Ttc39c – Tetratricopeptide repeat protein 39C in Mus musculus

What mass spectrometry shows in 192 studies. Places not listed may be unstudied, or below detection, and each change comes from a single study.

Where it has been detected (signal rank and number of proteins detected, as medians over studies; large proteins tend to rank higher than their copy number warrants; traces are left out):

* liver  #1100 of 4900 (80 studies, middle half 840 to 1500)
* hepatocytes  #1400 of 5800 (4 studies, 730 to 3700)
* primary hepatocytes  #1600 of 4900 (2 studies, 1300 to 1900)
* small intestine  #2200 of 6900 (1 study)
* cortex  #2200 of 6700 (1 study)
* nucleus accumbens  #2300 of 5400 (1 study)
* olfactory bulb  #1900 of 3600 (3 studies, 1800 to 2500)
* thalamus  #3100 of 8800 (1 study)
* spinal cord  #2500 of 5400 (2 studies, 2000 to 3000)
* cerebral cortex  #2900 of 7100 (4 studies, 1400 to 3200)
* hypothalamus  #2900 of 6700 (4 studies, 2600 to 3500)
* retina  #2800 of 6100 (5 studies, 2300 to 4000)
* mini-oocytes  #2800 of 6000 (1 study)
* hippocampus  #2600 of 5300 (23 studies, middle half 2100 to 3100)
* Th17 cells  #2800 of 6000 (1 study)
* oocytes  #2400 of 3700 (1 study)
* full-grown oocytes  #2500 of 4200 (1 study)
* brain  #3200 of 6300 (24 studies, middle half 2700 to 3500)
* striatum  #3300 of 6500 (5 studies, 2800 to 3800)
* cerebellum  #3500 of 6700 (4 studies, 2000 to 4700)
* kidney  #3400 of 6200 (10 studies, middle half 2400 to 3600)
* ML-1 cells  #3600 of 7000 (1 study)
* neural retina  #3500 of 6200 (2 studies, 2800 to 4200)
* cultured hippocampal neurons  #3000 of 4400 (1 study)
* kidney tubules  #3700 of 6100 (2 studies, 2900 to 4500)
* lung fibroblasts  #4100 of 7100 (1 study)
* skin fibroblasts  #3600 of 5400 (1 study)
* late 2-cell embryo  #3500 of 5200 (2 studies, 3500 to 3600)
* MII oocytes  #3600 of 5200 (2 studies, 3400 to 3700)
* primary neurons  #4800 of 9200 (1 study)
* sciatic nerve  #4200 of 7000 (3 studies, 4100 to 4800)
* hippocampal neurons  #4400 of 7300 (2 studies, 3800 to 5000)
* bone marrow-derived macrophages  #4100 of 6100 (1 study)
* dorsal root ganglion  #4700 of 7900 (3 studies, 3300 to 5100)
* prefrontal cortex  #4200 of 6300 (2 studies, 4000 to 4400)
* testis  #5200 of 8600 (3 studies, 4900 to 5800)
* embryonic fibroblasts  #5200 of 8300 (2 studies, 5000 to 5300)
* CD8+ T cells  #5000 of 7700 (1 study)
* podocytes  #4900 of 7400 (1 study)
* CD4+ T cells  #4900 of 7100 (1 study)
* spinal cord stem cell cultures  #5200 of 7700 (1 study)
* visceral adipose tissue  #6000 of 8700 (1 study)

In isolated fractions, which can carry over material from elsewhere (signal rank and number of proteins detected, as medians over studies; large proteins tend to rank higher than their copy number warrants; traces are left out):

* liver, post-nuclear supernatant  #610 of 3800 (1 study)
* liver, cytoplasm  #1800 of 6600 (1 study)
* hippocampus, cytosol  #2300 of 7800 (1 study)
* cerebral cortex, synaptoneurosomes  #2400 of 8600 (1 study)

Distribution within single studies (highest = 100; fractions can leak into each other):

* liver 100, brain 20, kidney 11
* liver 100, brain 19, kidney 19
* liver 100, brain 33, kidney 21
* dorsal spinal cord 100, sciatic nerve 54, dorsal root ganglion 41
* olfactory bulb 100, tectum 72, septum 68, hippocampus 66, down to frontal cortex 45

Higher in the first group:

* brain of C57BL/6J mice | 4 weeks vs 1 week of age | 2.2x (n=9)
* primary CD4+ T cells from mice transduced with a Foxk1 vector vs primary CD4+ T cells from mice transduced with an empty vector | FOXK1 overexpression vs empty vector, non-stimulated | 1.6x (n=4)
* primary CD4+ T cells from mice transduced with a Foxk1 vector vs primary CD4+ T cells from mice transduced with an empty vector | FOXK1 overexpression vs empty vector, both activated with CD3/CD28 for 24 h | 1.8x (n=4)
* primary CD4+ T cells from mice transduced with a Foxk1 vector vs primary CD4+ T cells from mice transduced with an empty vector | FOXK1 overexpression vs empty vector, both activated with CD3/CD28 for 48 h | 2.3x (n=4)
* primary CD4+ T cells from mice transduced with an empty vector | CD3/CD28 activation for 24 h vs non-stimulated, empty vector | 2.1x (n=4)
* primary CD4+ T cells from mice transduced with an empty vector | CD3/CD28 activation for 48 h vs non-stimulated, empty vector | 3.4x (n=4)
* kidney of C57BL/6J mice | 4 weeks vs 1 week of age | 2.4x (n=10)
* Lin-negative leukemia stem cells sorted from spleens of leukemic mice | Slc6a6 (TauT) knockout vs wild type | 3.5x (n=5)
* liver of male C57BL/6 mice | NPLC0393 vs no NPLC0393, both with CCl4 | 1.9x (n=3)
* liver of C57BL/6J mice | 4 weeks vs 1 week of age | 3.6x (n=10)
* liver of mice | treadmill exercise training vs sedentary, both on a high-fat diet | 2.1x (n=8)
* mouse macrophages in culture | Neisseria OMVs (50 µg/mL, 24 h) vs PBS | 2.2x (n=3)
* in vitro polarised CD4+ T cells from spleen and lymph nodes of mice | pathogenic Th2 (TSLP + anti-GITR) vs classical Th2 polarisation, in HDAC1 knockout cells | 4.1x (n=4)

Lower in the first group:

* cytoplasmic fraction of bone marrow cells from INR leukemic mice co-cultured with bone marrow endothelial cells | Compound 27 Elovl1 inhibitor (5 days) vs vehicle | 1.5x (n=3)
* mouse embryonic fibroblasts and early iPSC colonies during reprogramming with Yamanaka factors | CYLD-deficient vs wild-type, day 3 of reprogramming | 1.9x (n=3)
* mitochondria isolated from liver of adult C3H/HeJ mice | DEN-induced tumor vs saline-treated liver | 7.6x (n=8)
* mitochondria isolated from liver of adult C3H/HeJ mice | DEN-induced tumor vs nontumor tissue of DEN-treated mice | 4.3x (n=9)
* liver of C57BL/6N-background mice | Apc/Smad4 intestinal cancer cachexia vs wild-type littermates, males | 2x (n=2)
* liver of BALB/c nude mice | SEKI melanoma xenograft cachexia vs tumour-free controls, males | 1.6x (n=2)
* liver of mice | CDAHFD vs regular chow | 1.8x (n=6)
* liver of male C57BL/6 mice | CCl4 vs olive oil control | 2x (n=3)
* liver of mice | advanced NASH (fibrotic) vs normal | 2.7x (n=8)
* liver of Ldlr-deficient mice | high-fat diet vs regular chow diet, 6 months | 1.6x (n=6)
* liver of mice | liver-specific Lonp1 knockout vs wild type | 6.9x (n=3)
* liver of mice | old (19-21 months) vs young adult (3-4 months) | 1.7x (n=5)
* liver of adult male CD2F1 mice | C26 tumour-bearing cachexia vs PBS control, both vehicle-treated | 2x (n=4)
* liver of mice | high-fat diet vs normal chow diet | 3.6x (n=8)
* right ventricle of mice | Pkp2 conditional knockout vs control | 1.7x (n=5)

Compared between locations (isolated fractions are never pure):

* Mus musculus | dorsal spinal cord vs dorsal root ganglia | 2.4x higher (n=6)
* Mus musculus | hippocampus vs cerebral cortex | 2x higher (n=16)
* Mus musculus | kidney vs brain | 1.9x lower (n=2)
* Mus musculus nuclear extract | kidney vs liver, ZT7 | 8.7x lower (n=3)
* Mus musculus | liver vs brain | 4.9x higher (n=2)
* Mus musculus | liver vs brain | 5.1x higher (n=2)
* Mus musculus nuclear extract | lung vs liver, ZT7 | quantified only in Liver ZT7 (n=3)